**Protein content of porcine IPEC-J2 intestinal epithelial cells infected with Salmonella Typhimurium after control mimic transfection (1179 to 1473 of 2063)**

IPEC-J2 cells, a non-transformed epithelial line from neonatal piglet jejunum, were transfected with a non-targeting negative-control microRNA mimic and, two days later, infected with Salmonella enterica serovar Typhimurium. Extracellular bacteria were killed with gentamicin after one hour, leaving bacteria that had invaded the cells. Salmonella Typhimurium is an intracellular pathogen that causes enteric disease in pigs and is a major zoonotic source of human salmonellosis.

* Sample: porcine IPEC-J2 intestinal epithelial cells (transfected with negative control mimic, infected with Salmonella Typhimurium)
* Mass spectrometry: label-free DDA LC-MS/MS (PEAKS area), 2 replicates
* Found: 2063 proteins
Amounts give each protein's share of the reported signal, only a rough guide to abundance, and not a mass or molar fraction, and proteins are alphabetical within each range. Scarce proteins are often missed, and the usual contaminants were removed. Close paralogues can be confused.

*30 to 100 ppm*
* A0A286ZRB3 Histone domain-containing protein
* ADSL Adenylosuccinate lyase [F6QAM9]
* AGFG1 Arf-GAP domain and FG repeat-containing protein 1 isoform X1 [F1SNM7]
* ARHGEF1 Rho guanine nucleotide exchange factor 1 [A0A287AFF7]
* ARID3A AT-rich interaction domain 3A [F1S6T2]
* ARMC6 Uncharacterized protein [A0A5G2R2D5]
* CAB39 Calcium-binding protein 39 [F1SMX5]
* CCN3 Cellular communication network factor 3 [A0A287AAU1]
* CD151 Tetraspanin [F1RYZ1]
* CD81 Tetraspanin [A0A5G2RMT1]
* CHTOP Chromatin target of PRMT1 [A0A287AV43]
* COPS6 COP9 signalosome complex subunit 6 [A0A287AB66]
* CSTF2 Cleavage stimulation factor subunit 2 [F1S1L9]
* CTH Cystathionine gamma-lyase [F1S9N9]
* DDX19B RNA helicase [A0A480Q3H5]
* DNAJB1 DnaJ heat shock protein family (Hsp40) member B1 [F1SCF5]
* DTD1 D-aminoacyl-tRNA deacylase [F1SBH1]
* ECHDC1 Ethylmalonyl-CoA decarboxylase 1 [F1S2X3]
* EMC2 ER membrane protein complex subunit 2 [A0A480LCB0]
* ENOPH1 Enolase-phosphatase E1 [A0A5G2Q9C2]
* ERLEC1 Endoplasmic reticulum lectin 1 [A0A286ZYI4]
* FAF2 FAS-associated factor 2 [A0A286ZMY6]
* FIP1L1 FIP1-like 1 protein [A0A286ZNR6]
* FKBP5 Peptidylprolyl isomerase [A0A286ZJ43]
* GPAT3 Glycerol-3-phosphate acyltransferase 3 [A0A287BKR7]
* H3-3A Histone H3.3 [Q71LE2]
* ILVBL 2-hydroxyacyl-CoA lyase 2 [F1SAN6]
* ITCH E3 ubiquitin-protein ligase [A0A287AG32]
* KIF2A Kinesin-like protein [A0A286ZJI6]
* LOC100738684 Malignant T-cell-amplified sequence [A0A286ZJU5]
* LPCAT3 Lysophosphatidylcholine acyltransferase 3 [A0A481BA38]
* LRPAP1 Alpha-2-macroglobulin receptor-associated protein [F1S8M9]
* LSM4 U6 snRNA-associated Sm-like protein LSm4 [A0A5G2RE37]
* MOB1A MOB kinase activator 1A [A0A287AXK4]
* MTPN Myotrophin [K9IVW4]
* MTREX Exosome RNA helicase MTR4 [F1SLL6]
* NDUFC2 NADH dehydrogenase [ubiquinone] 1 subunit C2 [A0A480JRW3]
* NPC2 NPC intracellular cholesterol transporter 2 [O97763]
* NUDCD2 NudC domain containing 2 [A0A287APJ0]
* P4HA1 Procollagen-proline 4-dioxygenase [A0A286ZUW5]
* PAFAH1B3 Platelet activating factor acetylhydrolase 1b catalytic subunit 3 [F1RGI2]
* PBDC1 Polysacc_synt_4 domain-containing protein [A0A287A992]
* PDCD10 Programmed cell death 10 [A0A480LEG9]
* PES1 Pescadillo homolog [F1RPE5]
* POLDIP3 DNA polymerase delta interacting protein 3 [A0A5G2QPM3]
* POLR1C DNA-directed RNA polymerases I and III subunit RPAC1 [A0A5G2R496]
* PRRC1 Proline rich coiled-coil 1 [A0A5G2QQN8]
* PSAP Prosaposin [A0A287A0D2]
* PSMD10 Proteasome 26S subunit non-ATPase 10 [A0A287ACY7]
* PTGR1 15-oxoprostaglandin 13-reductase [A0A287B7R3]
* PVR PVR cell adhesion molecule [A0A5K1UL34]
* RAB18 Ras-related protein Rab-18 [A0A5G2QWD0]
* RAB6A Uncharacterized protein [A0A5G2QQ57]
* RANBP3 RAN binding protein 3 [A0A286ZT83]
* RCN2 Reticulocalbin 2 [F1SJ93]
* RPRD1B Regulation of nuclear pre-mRNA domain containing 1B [F2Z5H3]
* SART1 Spliceosome associated factor 1 recruiter of U4/U6.U5 tri-snRNP [F1RU31]
* SNRPB2 U1 small nuclear ribonucleoprotein A [Q06A96]
* SNX3 Sorting nexin-3 [A0A5G2R4Z1]
* SPTBN2 Spectrin beta chain [A0A287B3A4]
* SRP72 Signal recognition particle subunit SRP72 [F1RTV6]
* SRSF9 Uncharacterized protein [F1RJJ0]
* STX3 Syntaxin 3 [A0A287AHJ8]
* SYNCRIP Uncharacterized protein [A0A287BGU5]
* TIMM50 Mitochondrial import inner membrane translocase subunit TIM50 [A0A480LC98]
* TMED7 Transmembrane emp24 domain-containing protein 7 [A0A286ZPD7]
* TPBG Trophoblast glycoprotein [F1RQM0]
* TRIP10 Thyroid hormone receptor interactor 10 [F1SCM9]
* TRMT6 tRNA (adenine(58)-N(1))-methyltransferase non-catalytic subunit TRM6 [F1SBM2]
* UAP1L1 UDP-N-acetylglucosamine pyrophosphorylase 1 like 1 [A0A287AAG0]
* UCHL3 Ubiquitin carboxyl-terminal hydrolase [A0A5G2QNC6]
* VKORC1L1 Vitamin-K-epoxide reductase (warfarin-sensitive) [I3LQ80]
* WASF2 Wiskott-Aldrich syndrome protein family member [F1STN6]

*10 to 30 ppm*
* ACAD9 Acyl-CoA dehydrogenase family member 9 [I3LUR5]
* ACBD3 Acyl-CoA binding domain containing 3 [I3LPF1]
* ACIN1 Apoptotic chromatin condensation inducer 1 [A0A287ATL7]
* ACTL6A Actin like 6A [F1SGC8]
* ACTR1B Actin related protein 1B [A0A5G2QNY6]
* ADD3 Adducin 3 [F1S5M9]
* ADSS2 Adenylosuccinate synthetase isozyme 2 [A4Z6H1]
* ALDOC Fructose-bisphosphate aldolase [A0A287B8Z2]
* AMY2 Alpha-amylase [F1S574]
* AP2A1 AP-2 complex subunit alpha [F1RH60]
* AP3M1 AP-3 complex subunit mu-1 [A0A287AM27]
* ARFGAP2 ADP ribosylation factor GTPase activating protein 2 [A0A287A3U5]
* ARFIP1 ADP ribosylation factor interacting protein 1 [A0A287B8Z3]
* ARL8B Uncharacterized protein [A0A287B0I4]
* ARPC1A Actin-related protein 2/3 complex subunit [F1REX9]
* ASRGL1 Asparaginase-like protein 1 [A0A5G2QQ19]
* ATP1B3 Uncharacterized protein [F1SKG6]
* ATP2B1 Calcium-transporting ATPase [F1SPZ4]
* ATP6V1C1 V-type proton ATPase subunit C [A0A287AXI2]
* ATP6V1D V-type proton ATPase subunit D [A0A286ZJL5]
* ATXN3L Ubiquitinyl hydrolase 1 [A0A5G2QPL0]
* BST1 ADP-ribosyl cyclase/cyclic ADP-ribose hydrolase [K7GN83]
* CACNA2D1 Calcium voltage-gated channel auxiliary subunit alpha2delta 1 [A0A286ZV56]
* CAMK2D Calcium/calmodulin-dependent protein kinase type II subunit delta [Q95266]
* CAST Calpain inhibitor [F6PU32]
* CDH1 Cadherin-1 [A0A287BPL8]
* CELF1 CUGBP Elav-like family member 1 [A0A287B4N3]
* CHMP2A Charged multivesicular body protein 2A [I3LSS2]
* CKAP5 Cytoskeleton associated protein 5 [A0A287A4R9]
* CLDN4 Claudin [C3VML0]
* CLDN6 Claudin [C3VML2]
* CLINT1 Clathrin interactor 1 [A0A287BKR6]
* CLNS1A Chloride channel nucleotide sensitive 1A [A0A5G2QRJ6]
* COMT Catechol O-methyltransferase [A0A5G2QXV8]
* COPS2 COP9 signalosome complex subunit 2 [A7TX82]
* COX6C Cytochrome c oxidase subunit 6C [A1XQT2]
* CRYBG2 Crystallin beta-gamma domain containing 2 [A0A287BE96]
* CSTB Cystatin-B [Q29290]
* CTNNBL1 Catenin beta like 1 [A0A287BQI0]
* CUL5 Cullin 5 [A0A5G2R2M6]
* CYB5R3 NADH-cytochrome b5 reductase 3 [P83686]
* DAD1 Dolichyl-diphosphooligosaccharide--protein glycosyltransferase subunit DAD1 [Q29036]
* DARS2 Aspartyl-tRNA synthetase 2 mitochondrial [A0A286ZWZ5]
* DBNL Drebrin like [A0A287ADG1]
* DDX27 RNA helicase [I3LQ10]
* DDX47 RNA helicase [A0A287A7H6]
* DERL1 Derlin [I3L902]
* DHX36 RNA helicase [M3VK01]
* DIABLO Diablo homolog mitochondrial [A0A5G2QTQ6]
* DNAJA2 DnaJ heat shock protein family (Hsp40) member A2 [F1RP05]
* DNAJC9 DnaJ heat shock protein family (Hsp40) member C9 [F1SU72]
* DPP9 Dipeptidyl peptidase 9 [I3LM79]
* DSG2 Desmoglein 2 [A0A287ATF2]
* DSP Desmoplakin [F1RW75]
* DYNC1LI2 Dynein light intermediate chain [A0A287BSZ9]
* EIF2B4 Eukaryotic translation initiation factor 2B subunit delta [A0A287AKW8]
* EIF4G1 Eukaryotic translation initiation factor 4 gamma 1 [A0A287BR08]
* EMC1 ER membrane protein complex subunit 1 [A0A5G2QFL4]
* EPN1 Epsin 1 [A0A286ZY48]
* ERH Enhancer of rudimentary homolog [F2Z5J5]
* FADD FAS-associated death domain protein [Q56VC2]
* FAM98B Family with sequence similarity 98 member B [F1SS16]
* FARSA Phenylalanine--tRNA ligase [F1SD97]
* FTSJ3 pre-rRNA processing protein FTSJ3 [F1RSJ8]
* FUBP3 Uncharacterized protein [A0A5G2QHD9]
* GALNT3 Polypeptide N-acetylgalactosaminyltransferase [A0A286ZJR1]
* GAPVD1 GTPase activating protein and VPS9 domains 1 [A0A5G2RGU3]
* GBA1 Lysosomal acid glucosylceramidase [Q70KH2]
* GFUS GDP-4-keto-6-deoxy-D-mannose-3 5-epimerase-4-reductase [A0A286ZUK6]
* GHITM Growth hormone-inducible transmembrane protein [F1SEQ3]
* GLIPR2 GLI pathogenesis related 2 [A0A287AY64]
* GNA11 Guanine nucleotide-binding protein subunit alpha-11 [A0A5G2Q9M6]
* GNPDA2 Glucosamine-6-phosphate isomerase [A0A5G2R3B6]
* GYS1 Glycogen [starch] synthase [F1RIP1]
* HERC4 HECT domain-containing protein [A0A287AP80]
* HIST1H2BD Histone H2B [F2Z584]
* HMGCS1 3-hydroxy-3-methylglutaryl coenzyme A synthase [A0A5G2QC33]
* HNRNPU Heterogeneous nuclear ribonucleoprotein U [A0A286ZVL0]
* IARS2 Isoleucyl-tRNA synthetase [A0A480QG80]
* IGBP1 Uncharacterized protein [K7GQ35]
* ITGB4 Integrin beta [A0A5G2QY83]
* ITPA Inosine triphosphate pyrophosphatase [A0A287B9Y7]
* ITPR3 Inositol 1 4 5-trisphosphate receptor type 3 [A0A287BL11]
* KLC1 Kinesin light chain [A0A287ARA5]
* KPNA4 Importin subunit alpha [A0A287ATD3]
* LACTB2 Beta-lactamase-like protein 2 [F1RU12]
* LAMB3 Laminin subunit beta 3 [F1SF45]
* LBR 3-beta-hydroxysterol Delta (14)-reductase [M3VH35]
* LDLR Low-density lipoprotein receptor [A0A5G2R284]
* LLGL2 LLGL scribble cell polarity complex component 2 [A0A5G2QEN0]
* LNPEP Leucyl and cystinyl aminopeptidase [A0A287B4N1]
* LOC110257570 TRPM8 channel-associated factor 2 isoform X1 [A0A287ABA9]
* LRRC47 Leucine rich repeat containing 47 [A0A287AYY7]
* LSM2 U6 snRNA-associated Sm-like protein LSm2 [A5A8V8]
* LSM3 U6 snRNA-associated Sm-like protein LSm3 [F2Z5S4]
* LYAR Ly1 antibody reactive [F1S5G4]
* LYPLA2 Lysophospholipase 2 [A0A287BGW6]
* MACF1 Microtubule actin crosslinking factor 1 [A0A287BDC2]
* MAGI3 Membrane-associated guanylate kinase inverted 3 [A0A287AK47]
* MAP2K4 Dual specificity mitogen-activated protein kinase kinase 4 isoform 1 [F1SS51]
* MAPRE3 Microtubule associated protein RP/EB family member 3 [A0A287BQJ3]
* MBOAT7 Membrane bound O-acyltransferase domain containing 7 [F1RNH0]
* ME2 Malic enzyme [A0A286ZNS2]
* MFSD10 Major facilitator superfamily domain containing 10 [A0A287BQE8]
* MICU1 Mitochondrial calcium uptake 1 [A0A287ANA6]
* MIX23 Coiled-coil domain-containing protein 58 [A0A5G2QWQ4]
* MOV10 RNA helicase [F1SBP9]
* MPZL2 Myelin protein zero like 2 [F1SAK9]
* MRM1 Uncharacterized protein [F1S1B9]
* MRPS26 28S ribosomal protein S26 mitochondrial [F1S8A5]
* MRPS35 28S ribosomal protein S35 mitochondrial isoform 1 [F1SG95]
* MYADM Myeloid associated differentiation marker [A0A5G2QYN7]
* MYDGF Myeloid derived growth factor [M3UZ63]
* MYO18A Myosin_tail_1 domain-containing protein [F1RN91]
* MYO1D Myosin ID [A0A287ARN5]
* NAA10 N-alpha-acetyltransferase 10 NatA catalytic subunit [K7GRT4]
* NAA25 N-alpha-acetyltransferase 25 NatB auxiliary subunit [A0A286ZUW2]
* NAT10 RNA cytidine acetyltransferase [F1SGS7]
* NAXE NAD(P)H-hydrate epimerase [A0A5G2QPA8]
* NDUFB9 Complex I-B22 [K7GSE5]
* NDUFS2 Complex I-49kD [A0A5G2R3N7]
* NECTIN2 Nectin cell adhesion molecule 2 [B3TFD9]
* NFU1 NFU1 iron-sulfur cluster scaffold homolog mitochondrial [A0A5G2QZ54]
* NIFK Nucleolar protein interacting with the FHA domain of MKI67 [F1RXX7]
* NOC2L Nucleolar complex protein 2 homolog [I3LI86]
* NOLC1 Nucleolar and coiled-body phosphoprotein 1 [F1S8T1]
* NUFIP2 Nuclear FMR1 interacting protein 2 [F1RN89]
* NUP210 Nucleoporin 210 [A0A287ALQ1]
* PABPC4 Polyadenylate-binding protein [A0A287BQ02]
* PCYT1A CTP_transf_like domain-containing protein [F1SQV8]
* PGM2 Phosphoglucomutase 2 [A0A5G2R3V4]
* PGM3 Phosphoacetylglucosamine mutase [F1RQM2]
* PLAUR Urokinase plasminogen activator surface receptor [A0A287B9N1]
* PMPCA Alpha-MPP [A0A5G2Q8L1]
* PNN Pinin [A0A287AI71]
* PNPO Pyridoxal 5'-phosphate synthase [A0A5G2Q828]
* POFUT1 GDP-fucose protein O-fucosyltransferase 1 [Q00P49]
* POGLUT3 KDEL motif-containing protein 2 [F1SV18]
* PPCS Phosphopantothenoylcysteine synthetase [F1SF93]
* PPFIA1 PTPRF interacting protein alpha 1 [A0A286ZML1]
* PPID Peptidylprolyl isomerase D [F1RTY6]
* PPP2R5D Serine/threonine-protein phosphatase 2A 56 kDa regulatory subunit [A0A287BGB1]
* PPP6C Serine/threonine-protein phosphatase [A0A5G2QHW7]
* PPP6R3 Protein phosphatase 6 regulatory subunit 3 [A0A287BLU3]
* PRKAR1A cAMP-dependent protein kinase type I-alpha regulatory subunit [P07802]
* PRNP Major prion protein [P49927]
* PRPSAP1 Phosphoribosyl pyrophosphate synthetase associated protein 1 [A0A287A1P5]
* PRPSAP2 Phosphoribosyl pyrophosphate synthase-associated protein 2 isoform 6 [F1SB18]
* PSAT1 Phosphoserine aminotransferase [A0A5G2QUN4]
* PURB Purine rich element binding protein B [A0A287A4H2]
* PUS1 Pseudouridine synthase 1 [A0A287B3S4]
* PXN Paxillin [A0A5G2QL63]
* RAE1 mRNA export factor [A5GFN6]
* RAI14 Retinoic acid induced 14 [A0A5G2QRR7]
* RALA Small monomeric GTPase [I3LAJ6]
* RAP1B Ras-related protein Rap-1b isoform 1 [A0A286ZVJ2]
* RBMS1 RNA binding motif single stranded interacting protein 1 [A0A287BEV5]
* RFC2 Replication factor C subunit 2 [A0A287BSS1]
* RFC4 Replication factor C subunit 4 [A0A287AQT0]
* RHOC Ras homolog family member C [F2Z5K4]
* RIPK1 Receptor interacting serine/threonine kinase 1 [A0A287BRT1]
* RNF214 RING finger protein 214 isoform 1 [A0A287AE39]
* RNMT mRNA cap guanine-N7 methyltransferase [A0A5G2QJ86]
* RNPS1 RNA-binding protein with serine-rich domain 1 [A0A480JVL5]
* ROCK2 Rho-associated protein kinase 2 [M3TYT0]
* RPL37 Ribosomal protein L37 [A0A287AX59]
* RPS27L 40S ribosomal protein S27 [F2Z5B7]
* S100A6 Protein S100 [I3L7Z6]
* SCAMP1 Secretory carrier-associated membrane protein 1 [O77735]
* SCAMP2 Secretory carrier-associated membrane protein [A0A5G2R660]
* SCAMP3 Secretory carrier-associated membrane protein [A0A5G2R3E1]
* SCPEP1 Carboxypeptidase [F1RSC3]
* SERBP1 Plasminogen activator inhibitor 1 RNA-binding protein isoform 1 [F1S827]
* SERPINB9 SERPIN domain-containing protein [A0A5G2R6M7]
* SERPINH1 Collagen-binding protein [A0A286ZRU9]
* SF3B4 Splicing factor 3b subunit 4 [F1SDG0]
* SH3KBP1 SH3 domain containing kinase binding protein 1 [F1SQN7]
* SHTN1 Shootin-1 [A0A5G2QEC6]
* SLC1A5 Amino acid transporter [F1RM08]
* SLC25A4 ADP/ATP translocase [A0A286ZIE8]
* SLK Non-specific serine/threonine protein kinase [F1S5P2]
* SMAD2 Mothers against decapentaplegic homolog [F1RPR3]
* SMARCA5 SWI/SNF related matrix associated actin dependent regulator of chromatin subfamily a member 5 [A0A286ZP73]
* SNRPC U1 small nuclear ribonucleoprotein C [F1RZ16]
* SNW1 SNW domain-containing protein 1 [A0A5G2QCT6]
* SNX9 Sorting nexin [A0A287AHV7]
* SPTAN1 Spectrin alpha non-erythrocytic 1 [A0A286ZXS0]
* STUB1 STIP1 homology and U-box containing protein 1 [F1RG35]
* STX12 Syntaxin 12 [I3LHT9]
* SUMF1 Sulfatase modifying factor 1 [A0A286ZTV6]
* SUMO1 Small ubiquitin-related modifier 1 [A7WLH8]
* SYAP1 Synapse-associated protein 1 [A0A287AX76]
* SYNGR2 Synaptogyrin [A0A287ACY5]
* TANGO2 Transport and golgi organization 2 homolog [A0A5G2QMW4]
* TBC1D15 TBC1 domain family member 15 [F1SH24]
* TCERG1 Transcription elongation regulator 1 [A0A286ZQH3]
* TGFBR2 Serine/threonine-protein kinase receptor [A0A5G2R694]
* THUMPD1 THUMP domain containing 1 [I3LLD6]
* TMEM165 GDT1 family protein [A0A5G2RFI7]
* TNFSF9 TNF superfamily member 9 [F1SBT1]
* TNPO3 Transportin 3 [A0A287AXL5]
* TOLLIP Toll interacting protein [A0A287A3T1]
* TOR1AIP2 Torsin 1A interacting protein 2 [A0A287AGQ8]
* TRA2A Transformer 2 alpha homolog [A0A288CG19]
* TRIM28 Tripartite motif containing 28 [A0A286ZVA8]
* TRMT112 Multifunctional methyltransferase subunit TRM112-like protein [F1RQP1]
* TSN Component 3 of promoter of RISC [A0A287AYW6]
* TSPAN13 Tetraspanin-13 [F1SEI8]
* TUBG1 Tubulin gamma chain [A0A480IMX3]
* UBA2 Uncharacterized protein [A0A287B2C5]
* UBA3 NEDD8-activating enzyme E1 catalytic subunit [A0A5G2QVD2]
* UBE2N UBC core domain-containing protein [F1SQ14]
* UBQLN2 Ubiquilin 2 [A0A286ZWA5]
* UCK2 Uridine-cytidine kinase [A0A287AHH7]
* UMPS OMPdecase [F1SQ55]
* UPK1B Tetraspanin [F6Q8K1]
* USP9X Ubiquitinyl hydrolase 1 [F1RX17]
* VBP1 Uncharacterized protein [K7GNY9]
* WDR77 WD repeat domain 77 [A0A286ZU25]
* WTAP Female-lethal(2)D homolog [A0A287A7H5]
* YTHDF3 YTH N6-methyladenosine RNA binding protein 3 [A0A287B6U9]
* ZPR1 Uncharacterized protein [F1SJT9]